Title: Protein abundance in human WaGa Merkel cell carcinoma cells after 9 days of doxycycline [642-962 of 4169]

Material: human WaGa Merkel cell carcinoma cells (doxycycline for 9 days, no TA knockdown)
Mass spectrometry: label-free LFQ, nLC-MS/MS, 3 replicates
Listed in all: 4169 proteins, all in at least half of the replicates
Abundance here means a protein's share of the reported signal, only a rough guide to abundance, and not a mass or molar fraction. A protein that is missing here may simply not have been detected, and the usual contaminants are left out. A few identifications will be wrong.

PRDX4	0.028%
C1QBP	0.028%
MTA2	0.028%
TMED10	0.028%
RBM8A	0.028%
RBM25	0.027%
ACTN1	0.027%
RPS21	0.027%
PRP4K	0.027%
SRRT	0.027%
RAP1GDS1	0.027%
OPA1	0.027%
LRBA	0.027%
CNDP2	0.027%
VAT1	0.027%
AK1	0.027%
PRPF6	0.027%
VDAC3	0.027%
G3BP2	0.027%
CARHSP1	0.027%
GNG8	0.027%
DAZAP1	0.027%
ARPC4	0.027%
CKAP5	0.026%
GLOD4	0.026%
HCFC1	0.026%
GRHPR	0.026%
LAP3	0.026%
RPS24	0.026%
DNMT1	0.026%
HMGB3	0.026%
SCFD1	0.026%
EIF4A2	0.026%
CAD	0.026%
ADAR	0.026%
ZFR	0.026%
ATXN10	0.026%
ATP5PD	0.026%
NAMPT	0.026%
G6PD	0.026%
RPL27	0.026%
AFG3L2	0.026%
GNL1	0.026%
HP1BP3	0.026%
RPS28	0.026%
THOC2	0.026%
EIF3D	0.026%
PRPSAP2	0.026%
UBA6	0.026%
NANS	0.026%
QSOX2	0.026%
RBM4	0.026%
CYC1	0.026%
LTA4H	0.025%
PIN1	0.025%
PAFAH1B2	0.025%
PPP5C	0.025%
PYCR1	0.025%
ACYP1	0.025%
ACTR2	0.025%
SYMPK	0.025%
LETM1	0.025%
PAFAH1B1	0.025%
FXR2	0.025%
TECR	0.025%
NIPSNAP1	0.025%
TFRC	0.025%
RAB11B/RAB11A	0.025%
CBS	0.025%
BSG	0.025%
SUPT6H	0.025%
AIFM1	0.025%
OTUB1	0.025%
PSMD6	0.025%
ABCE1	0.025%
MMUT	0.025%
RPS27L	0.025%
POLD1	0.025%
RPA2	0.025%
SEC24C	0.025%
ALDOC	0.024%
LMAN2	0.024%
CTNND1	0.024%
STAG2	0.024%
CSTB	0.024%
AASDHPPT	0.024%
H1-10	0.024%
GET3	0.024%
CSNK2A1	0.024%
RPL18	0.024%
HACD3	0.024%
SRM	0.024%
CUL4B	0.024%
ACAT1	0.024%
PCP4	0.024%
YBX1	0.024%
EIF3L	0.024%
ACIN1	0.024%
PDS5B	0.024%
PTK7	0.024%
SEC31A	0.024%
ZNF638	0.024%
NDUFS1	0.024%
QARS1	0.024%
THEM6	0.024%
USP39	0.024%
ERO1A	0.023%
PFDN6	0.023%
JUP	0.023%
TCEA1	0.023%
RBBP7	0.023%
PAPSS1	0.023%
EIF3F	0.023%
ABHD10	0.023%
FDPS	0.023%
IARS2	0.023%
PSMD12	0.023%
CTNNBL1	0.023%
PSMD8	0.023%
EIF3E	0.023%
COPS4	0.023%
RPL32	0.023%
SGTA	0.023%
TOMM40	0.023%
GLRX3	0.023%
ALDH9A1	0.023%
DDX46	0.023%
PSMB4	0.023%
NDUFAB1	0.023%
PRPF4	0.023%
IMPA1	0.023%
CSTF3	0.023%
SDHB	0.022%
DKC1	0.022%
FAM98B	0.022%
NUDT5	0.022%
NOMO2/NOMO3/NOMO1	0.022%
MAP4	0.022%
EIF3M	0.022%
RBM12	0.022%
WDR1	0.022%
RPL18A	0.022%
DDX23	0.022%
CBR1	0.022%
UBE2K	0.022%
TRA2B	0.022%
PDIA4	0.022%
U2SURP	0.022%
GLRX5	0.022%
TFAP2A	0.022%
CPSF3	0.022%
GFM1	0.022%
PDCD6	0.022%
NUP205	0.022%
CYRIB	0.021%
AP2A2	0.021%
RPL26/RPL26L1	0.021%
GNB2	0.021%
SNU13	0.021%
SFXN1	0.021%
MAP2K2	0.021%
ARHGDIA	0.021%
SCRN1	0.021%
PHPT1	0.021%
NAE1	0.021%
CPSF1	0.021%
TOMM22	0.021%
EEF1E1	0.021%
HDLBP	0.021%
ATP6V1B2	0.021%
THRAP3	0.021%
PSMB3	0.021%
PPP1R7	0.021%
EDC4	0.021%
ARCN1	0.021%
DCTN2	0.021%
RDX	0.021%
BUB3	0.021%
COPS3	0.021%
SRSF5	0.021%
IGF2BP3	0.021%
MAP1S	0.021%
RPL30	0.021%
PTGR1	0.021%
EPCAM	0.021%
PPP1CA	0.021%
SUN2	0.021%
LIG3	0.021%
PNN	0.021%
MTHFD2	0.021%
RAB5C	0.02%
PRXL2A	0.02%
DDX21	0.02%
CHERP	0.02%
GFPT1	0.02%
PRPF40A	0.02%
SRSF6	0.02%
SUB1	0.02%
EIF2S2	0.02%
TBCB	0.02%
TPM3	0.02%
ENOPH1	0.02%
OSBP	0.02%
CSDE1	0.02%
HSD17B12	0.02%
RPL11	0.02%
DNAJB1	0.02%
SEC63	0.02%
SEC13	0.02%
AKR7A2	0.02%
UBE2M	0.02%
COPS2	0.02%
CAPN1	0.02%
CYFIP2	0.02%
SNCG	0.02%
MYEF2	0.02%
ATP5MG	0.02%
SNRPA	0.02%
EIF6	0.02%
RAC1/RAC2	0.02%
CALU	0.02%
POLR2B	0.02%
GNAS	0.02%
DDX19A	0.02%
NUP155	0.02%
ANP32E	0.019%
SUCLA2	0.019%
AIMP1	0.019%
SART1	0.019%
ETF1	0.019%
NDUFA9	0.019%
ATP6V0A1	0.019%
RAP1B/RAP1BL	0.019%
RPL13A/RPL13AP3	0.019%
CISD1	0.019%
RPL27A	0.019%
RPL28	0.019%
ATP1B1	0.019%
VAPB	0.019%
AP1G1	0.019%
ATP13A1	0.019%
SUGT1	0.019%
SAR1A	0.019%
SNRPA1	0.019%
UBE2D3/UBE2D2	0.019%
PFDN2	0.019%
CCAR1	0.019%
EIF4E	0.019%
RPL8	0.019%
NUP153	0.019%
SARS2	0.019%
NDUFS3	0.019%
ELOC	0.019%
EIF3I	0.018%
RPL14	0.018%
TFAM	0.018%
TPP2	0.018%
INA	0.018%
SAMM50	0.018%
SRSF10	0.018%
TIMM50	0.018%
EIF5B	0.018%
PGRMC2	0.018%
SEPTIN2	0.018%
DYNC1I2	0.018%
PITPNB	0.018%
CUL3	0.018%
FUBP3	0.018%
SUPT5H	0.018%
PRPF3	0.018%
ILKAP	0.018%
MTA1	0.018%
RAD21	0.018%
SNW1	0.018%
RAB3A	0.018%
PTPN11	0.018%
CRNKL1	0.018%
SBDS	0.018%
UHRF1	0.018%
PRMT5	0.018%
DNM1	0.018%
STT3A	0.018%
DDX18	0.017%
NDRG1	0.017%
ATP5F1D	0.017%
PMPCA	0.017%
PLRG1	0.017%
PTMA	0.017%
THOP1	0.017%
PPP4R3A	0.017%
PRPF31	0.017%
USO1	0.017%
CADM4	0.017%
CNBP	0.017%
BANF1	0.017%
MCTS1	0.017%
DIS3	0.017%
MTDH	0.017%
EIF1B	0.017%
PSMB7	0.017%
ASNS	0.017%
WDHD1	0.017%
CAPNS1	0.017%
DCTN1	0.017%
TMEM97	0.017%
PSMD4	0.017%
MAT2A	0.017%
NAGK	0.017%
ALDH7A1	0.017%
HSP90AB2P	0.017%, found in 2 of 3
UCHL5	0.017%
DPY30	0.017%
UBR7	0.017%
AQR	0.017%
TIA1	0.017%
DPP3	0.017%
VASP	0.017%
SRSF11	0.017%
VPS4B	0.017%
GSPT1/GSPT2	0.016%
PMPCB	0.016%